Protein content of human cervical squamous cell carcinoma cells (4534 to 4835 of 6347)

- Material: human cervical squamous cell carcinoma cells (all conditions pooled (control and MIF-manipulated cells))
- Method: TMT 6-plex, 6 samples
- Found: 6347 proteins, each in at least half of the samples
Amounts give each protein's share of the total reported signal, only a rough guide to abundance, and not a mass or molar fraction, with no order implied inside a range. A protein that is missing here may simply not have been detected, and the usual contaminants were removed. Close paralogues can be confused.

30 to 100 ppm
AAMP; AC079447.1; AC131160.1; Low molecular weight phosphotyrosine protein phosphatase (ACP1); AGPAT2; Aldehyde dehydrogenase, dimeric NADP-preferring (ALDH3A1); Aldehyde dehydrogenase family 3 member B1 (ALDH3B1); Activating molecule in BECN1-regulated autophagy protein 1 (AMBRA1); E3 ubiquitin-protein ligase AMFR (AMFR); Ankyrin repeat domain-containing protein 10 (ANKRD10); AP4M1; Apoptotic protease-activating factor 1 (APAF1); DNA dC->dU-editing enzyme APOBEC-3C (APOBEC3C); Armadillo-like helical domain-containing protein 3 (ARMH3); Aryl hydrocarbon receptor nuclear translocator (ARNT); Arylsulfatase B (ARSB); Abnormal spindle-like microcephaly-associated protein (ASPM); Isoaspartyl peptidase/L-asparaginase (ASRGL1); Aurora kinase B (AURKB); Bromodomain adjacent to zinc finger domain protein 2A (BAZ2A); HMG box transcription factor BBX (BBX); B-cell lymphoma/leukemia 10 (BCL10); BCL7C; Breakpoint cluster region protein (BCR); Beclin-1 (BECN1); Biogenesis of lysosome-related organelles complex 1 subunit 3 (BLOC1S3); Biogenesis of lysosome-related organelles complex 1 subunit 5 (BLOC1S5); Bridge-like lipid transfer protein family member 3A (BLTP3A); BolA-like protein 3 (BOLA3).
BRI3-binding protein (BRI3BP); Uncharacterized protein C1orf122 (C1orf122); Uncharacterized protein C1orf50 (C1orf50); Uncharacterized protein C3orf38 (C3orf38); CDK2-associated and cullin domain-containing protein 1 (CACUL1); Adenylyl cyclase-associated protein 1 (CAP1); Caspase recruitment domain-containing protein 19 (CARD19); Chromobox protein homolog 6 (CBX6); Cerebral cavernous malformations 2 protein (CCM2); CD70 antigen (CD70); Cdc42 effector protein 4 (CDC42EP4); Cyclin-dependent kinase 11B (CDK11B); Threonylcarbamoyladenosine tRNA methylthiotransferase (CDKAL1); Tumor suppressor ARF (CDKN2A); DNA replication factor Cdt1 (CDT1); CCAAT/enhancer-binding protein beta (CEBPB); Major centromere autoantigen B (CENPB); Centromere protein U (CENPU); CEP170B; Centrosome-associated protein 350 (CEP350); Centrosomal protein of 55 kDa (CEP55); CEP78; Liver carboxylesterase 1 (CES1); Chromatin assembly factor 1 subunit A (CHAF1A); Choline kinase alpha (CHKA); Rab proteins geranylgeranyltransferase component A 1 (CHM); Chromosome transmission fidelity protein 18 homolog (CHTF18); H(+)/Cl(-) exchange transporter 3 (CLCN3); CLN3.
CLN5; COX assembly mitochondrial protein homolog (CMC1); Contactin-associated protein 1 (CNTNAP1); Protein cordon-bleu (COBL); Coordinator of PRMT5 and differentiation stimulator (COPRS); 2-methoxy-6-polyprenyl-1,4-benzoquinol methylase, mitochondrial (COQ5); Cystatin-C (CST3); Cathepsin F (CTSF); Cytoplasmic tRNA 2-thiolation protein 1 (CTU1); Lysosomal membrane ascorbate-dependent ferrireductase CYB561A3 (CYB561A3); Death-associated protein kinase 2 (DAPK2); Death domain-associated protein 6 (DAXX); DDB1- and CUL4-associated factor 12 (DCAF12); DCN1-like protein 1 (DCUN1D1); DnaJ homolog subfamily C member 5 (DNAJC5); Dynamin-2 (DNM2); 2-(3-amino-3-carboxypropyl)histidine synthase subunit 1 (DPH1); Dihydropyrimidinase-related protein 5 (DPYSL5); EEF1D; Egl nine homolog 1 (EGLN1); Very long chain fatty acid elongase 5 (ELOVL5); EMC10; EML1; Transcription and mRNA export factor ENY2 (ENY2); Histone acetyltransferase p300 (EP300); Epoxide hydrolase 4 (EPHX4); ERO1-like protein beta (ERO1B); Nuclease EXOG, mitochondrial (EXOG); Fas apoptotic inhibitory molecule 1 (FAIM).
Protein FAM234A (FAM234A); FERM, ARHGEF and pleckstrin domain-containing protein 1 (FARP1); FERM, ARHGEF and pleckstrin domain-containing protein 2 (FARP2); Ubiquitin-like FUBI-ribosomal protein eS30 fusion protein (FAU); F-box/LRR-repeat protein 8 (FBXL8); Adrenodoxin, mitochondrial (FDX1); Peptidyl-prolyl cis-trans isomerase FKBP7 (FKBP7); 40S small subunit processome assembly factor 1 (FSAF1); Neutral alpha-glucosidase AB (GANAB); GATA zinc finger domain-containing protein 1 (GATAD1); Glutamyl-tRNA(Gln) amidotransferase subunit B, mitochondrial (GATB); Intron Large complex component GCFC2 (GCFC2); GCOM1; Glutathione hydrolase 7 (GGT7); ARF GTPase-activating protein GIT2 (GIT2); Guanine nucleotide-binding protein G(I)/G(S)/G(O) subunit gamma-12 (GNG12); GOSR2; GPR107; Eukaryotic peptide chain release factor GTP-binding subunit ERF3B (GSPT2); General transcription factor IIH subunit 4 (GTF2H4); HAUS augmin-like complex subunit 2 (HAUS2); HELZ; Heparan-alpha-glucosaminide N-acetyltransferase (HGSNAT); Adenosine 5'-monophosphoramidase HINT3 (HINT3); HLA class I histocompatibility antigen, B alpha chain (HLA-B); Heterogeneous nuclear ribonucleoprotein L (HNRNPL); Heat shock-related 70 kDa protein 2 (HSPA2); Hyccin 2 (HYCC2); Protein-S-isoprenylcysteine O-methyltransferase (ICMT).
Interferon-induced protein with tetratricopeptide repeats 5 (IFIT5); Interferon-induced transmembrane protein 3 (IFITM3); Interferon-related developmental regulator 1 (IFRD1); Interleukin-1 receptor accessory protein (IL1RAP); Inhibitor of growth protein 4 (ING4); Inositol hexakisphosphate kinase 1 (IP6K1); KCTD1; Kinesin-like protein KIF13B (KIF13B); Kinesin-like protein KIF18B (KIF18B); DNA/RNA-binding protein KIN17 (KIN); Krueppel-like factor 5 (KLF5); Galectin-related protein (LGALSL); Phospholysine phosphohistidine inorganic pyrophosphate phosphatase (LHPP); LIN9; U6 snRNA-associated Sm-like protein LSm8 (LSM8); Dual specificity mitogen-activated protein kinase kinase 6 (MAP2K6); Myc-associated zinc finger protein (MAZ); Microspherule protein 1 (MCRS1); Chromatin modification-related protein MEAF6 (MEAF6); MED28; Mediator of RNA polymerase II transcription subunit 8 (MED8); Meiosis-specific coiled-coil domain-containing protein MEIOC (MEIOC); Ribosome assembly protein METTL17, mitochondrial (METTL17); Uroporphyrinogen-III synthase (Mgu); Migration and invasion enhancer 1 (MIEN1); Mixed lineage kinase domain-like protein (MLKL); Adenylyltransferase and sulfurtransferase MOCS3 (MOCS3); Myelin protein zero-like protein 1 (MPZL1); Methylthioribose-1-phosphate isomerase (MRI1).
Large ribosomal subunit protein uL18m (MRPL18); Large ribosomal subunit protein bL35m (MRPL35); Small ribosomal subunit protein uS12m (MRPS12); Small ribosomal subunit protein bS16m (MRPS16); Small ribosomal subunit protein mS40 (MRPS18B); Small ribosomal subunit protein uS3m (MRPS24); Methylsterol monooxygenase 1 (MSMO1); Mitochondrial amidoxime reducing component 2 (MTARC2); Mitochondrial ribosome-associated GTPase 2 (MTG2); Phosphatidylinositol-3,5-bisphosphate 3-phosphatase MTMR6 (MTMR6); Myotubularin-related protein 9 (MTMR9); Myosin light chain 6B (MYL6B); N-acylneuraminate-9-phosphatase (NANP); NADH dehydrogenase [ubiquinone] 1 beta subcomplex subunit 6 (NDUFB6); Adaptin ear-binding coat-associated protein 1 (NECAP1); NFIB; NHS-like protein 3 (NHSL3); Nuclear receptor-binding factor 2 (NRBF2); Nuclear receptor-binding protein 2 (NRBP2); Nuclear respiratory factor 1 (NRF1); 5'-nucleotidase domain-containing protein 3 (NT5DC3); Diphosphoinositol polyphosphate phosphohydrolase 2 (NUDT4); Numb-like protein (NUMBL); NTF2-related export protein 1 (NXT1); ADP-ribose glycohydrolase OARD1 (OARD1); Inactive ubiquitin thioesterase OTULINL (OTULINL); P2X purinoceptor 4 (P2RX4); Protein mono-ADP-ribosyltransferase PARP16 (PARP16); [Pyruvate dehydrogenase [acetyl-transferring]]-phosphatase 1, mitochondrial (PDP1).
Peroxisomal trans-2-enoyl-CoA reductase (PECR); Polyhomeotic-like protein 3 (PHC3); PHF19; Phosphorylase b kinase regulatory subunit alpha, liver isoform (PHKA2); E3 SUMO-protein ligase PIAS1 (PIAS1); E3 SUMO-protein ligase PIAS4 (PIAS4); GPI ethanolamine phosphate transferase 2, catalytic subunit (PIGG); Phosphatidylinositol 4,5-bisphosphate 3-kinase catalytic subunit alpha isoform (PIK3CA); Membrane-associated phosphatidylinositol transfer protein 1 (PITPNM1); Pyruvate kinase PKLR (PKLR); 1-phosphatidylinositol 4,5-bisphosphate phosphodiesterase gamma-2 (PLCG2); Inactive phospholipase C-like protein 2 (PLCL2); Pleckstrin homology domain-containing family A member 1 (PLEKHA1); POC1 centriolar protein homolog A (POC1A); DNA-directed RNA polymerase II subunit RPB4 (POLR2D); DNA-directed RNA polymerases I, II, and III subunit RPABC5 (POLR2L); Protein O-linked-mannose beta-1,4-N-acetylglucosaminyltransferase 2 (POMGNT2); Phosphopantothenoylcysteine decarboxylase (PPCDC); RING-type E3 ubiquitin-protein ligase PPIL2 (PPIL2); Protein phosphatase 3 catalytic subunit alpha (PPP3CA); Serine/threonine-protein phosphatase 4 regulatory subunit 1 (PPP4R1); PRA1 family protein 2 (PRAF2); Phosphatidylinositol 3,4,5-trisphosphate-dependent Rac exchanger 1 protein (PREX1); Major prion protein (PRNP); Homologous-pairing protein 2 homolog (PSMC3IP); Phosphatidylserine synthase 2 (PTDSS2); Protein-tyrosine kinase 2-beta (PTK2B); PX domain-containing protein kinase-like protein (PXK); Peroxisomal membrane protein 2 (PXMP2).
Partner of Y14 and mago (PYM1); Ras-related protein Rab-17 (RAB17); Ras-related protein Rab-4B (RAB4B); Geranylgeranyl transferase type-2 subunit beta (RABGGTB); Guanine nucleotide exchange factor MSS4 (RABIF); Receptor expression-enhancing protein 4 (REEP4); DNA-binding protein RFX5 (RFX5); E3 ubiquitin-protein ligase RNF167 (RNF167); E3 ubiquitin-protein ligase RNF25 (RNF25); mRNA-capping enzyme (RNGTT); Large ribosomal subunit protein uL24 (RPL26); Ribosomal protein S6 kinase alpha-5 (RPS6KA5); Lysine-specific demethylase 9 (RSBN1); RUS family member 1 (RUSF1); RWD domain-containing protein 4 (RWDD4); Histone deacetylase complex subunit SAP30 (SAP30); Lathosterol oxidase (SC5D); Stromal cell-derived factor 2-like protein 1 (SDF2L1); Succinate dehydrogenase assembly factor 4, mitochondrial (SDHAF4); Protein transport protein Sec61 subunit beta (SEC61B); Sentrin-specific protease 8 (SENP8); SERPINB6; Sideroflexin-4 (SFXN4); Sphingosine-1-phosphate phosphatase 1 (SGPP1); SH3 domain-binding protein 5-like (SH3BP5L); NAD-dependent protein deacylase sirtuin-5, mitochondrial (SIRT5); ADP/ATP translocase 1 (SLC25A4); Solute carrier family 26 member 6 (SLC26A6); Zinc transporter 6 (SLC30A6).
Solute carrier family 52, riboflavin transporter, member 2 (SLC52A2); Cystine/glutamate transporter (SLC7A11); Y+L amino acid transporter 2 (SLC7A6); SNARE-associated protein Snapin (SNAPIN); Sorting nexin-18 (SNX18); SOS1; Nuclear autoantigen Sp-100 (SP100); Spermatogenesis-associated serine-rich protein 2 (SPATS2); Kinetochore protein Spc24 (SPC24); Spindlin interactor and repressor of chromatin-binding protein (SPINDOC); Signal peptide peptidase-like 2A (SPPL2A); Helicase SRCAP (SRCAP); Serine racemase (SRR); Microtubule nucleation factor SSNA1 (SSNA1); Metalloreductase STEAP3 (STEAP3); Sin3 histone deacetylase corepressor complex component SDS3 (SUDS3); Transcription elongation factor SPT4 (SUPT4H1); Surfeit locus protein 2 (SURF2); Surfeit locus protein 6 (SURF6); Pre-mRNA-splicing factor SYF2 (SYF2); F-box-like/WD repeat-containing protein TBL1X (TBL1X); G/T mismatch-specific thymine DNA glycosylase (TDG); Transcription factor AP-2 gamma (TFAP2C); Thiamine-triphosphatase (THTPA); TIMM8B; TLC domain-containing protein 3A (TLCD3A); Transmembrane protein 160 (TMEM160); Putative divalent cation/proton antiporter TMEM165 (TMEM165); Transmembrane protein 41A (TMEM41A).
Transmembrane protein 87A (TMEM87A); Tumor necrosis factor alpha-induced protein 8 (TNFAIP8); Trophoblast glycoprotein (TPBG); Tumor protein p63-regulated gene 1-like protein (TPRG1L); Translocating chain-associated membrane protein 1 (TRAM1); TRAPPC2L; Transcription intermediary factor 1-alpha (TRIM24); Tripartite motif-containing protein 3 (TRIM3); Transient receptor potential cation channel subfamily M member 7 (TRPM7); Tetraspanin-6 (TSPAN6); U5 small nuclear ribonucleoprotein TSSC4 (TSSC4); Tetratricopeptide repeat protein 13 (TTC13); Tubulin beta-2A chain (TUBB2A); Gamma-tubulin complex component 6 (TUBGCP6); Thioredoxin domain-containing protein 16 (TXNDC16); Thioredoxin reductase 3 (TXNRD3); Ubiquitin-associated domain-containing protein 2 (UBAC2); Ubiquitin-conjugating enzyme E2 R2 (UBE2R2); Ubiquitin-like protein 7 (UBL7); Uridine phosphorylase 1 (UPP1); Vimentin (VIM); Vacuolar protein sorting-associated protein 72 homolog (VPS72); Vesicle transport through interaction with t-SNAREs homolog 1A (VTI1A); Vesicle transport through interaction with t-SNAREs homolog 1B (VTI1B); WW domain-containing adapter protein with coiled-coil (WAC); WD repeat-containing protein 47 (WDR47); WD and tetratricopeptide repeats protein 1 (WDTC1); WW domain-containing oxidoreductase (WWOX); NEDD4-like E3 ubiquitin-protein ligase WWP2 (WWP2).
Y-box-binding protein 2 (YBX2); Protein YIPF5 (YIPF5); Zinc finger CCCH domain-containing protein 13 (ZC3H13); ZC3H8; Palmitoyltransferase ZDHHC13 (ZDHHC13); Palmitoyltransferase ZDHHC20 (ZDHHC20); AN1-type zinc finger protein 6 (ZFAND6); Zinc finger CCCH-type with G patch domain-containing protein (ZGPAT); Zinc finger matrin-type protein 2 (ZMAT2); Zinc finger protein 768 (ZNF768); Zinc finger SWIM domain-containing protein 8 (ZSWIM8); Protein zyg-11 homolog B (ZYG11B).